Title: Cavia porcellus NUP205 (Nucleoporin 205)

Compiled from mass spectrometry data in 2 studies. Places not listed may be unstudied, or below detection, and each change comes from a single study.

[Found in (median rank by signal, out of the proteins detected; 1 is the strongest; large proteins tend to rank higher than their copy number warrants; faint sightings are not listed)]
- retina; rank 1200 of 6600 (1 study)
- sclera; rank 1900 of 6100 (1 study)
- choroid; rank 2000 of 6700 (1 study)

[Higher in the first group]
- left ventricle free wall of guinea pig hearts | aortic constriction plus isoproterenol heart failure vs sham control | 1.4x (n=4)